## MGAL_10B004683 – 60S ribosomal protein L13 in Mytilus galloprovincialis

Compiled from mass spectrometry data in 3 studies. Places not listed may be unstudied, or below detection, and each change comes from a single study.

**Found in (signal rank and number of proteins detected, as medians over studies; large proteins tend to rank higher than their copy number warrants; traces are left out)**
oocytes	no. 620 of 2700 (1 study)
gill	no. 790 of 3600 (1 study)
hemocytes	no. 450 of 1100 (1 study)